TG 18:1_17:1_18:1

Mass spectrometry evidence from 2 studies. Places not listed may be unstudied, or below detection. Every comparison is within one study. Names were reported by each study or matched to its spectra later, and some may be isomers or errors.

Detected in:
bone marrow-derived macrophages (Mus musculus): 1 study

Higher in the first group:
bone marrow-derived macrophages from mice; LPS plus IFNγ vs untreated: 25× (n=4)
primary human subcutaneous white preadipocytes expanded in culture and differentiated into adipocytes; 3 days after induction of differentiation vs preadipocytes: 2.7× (n=3)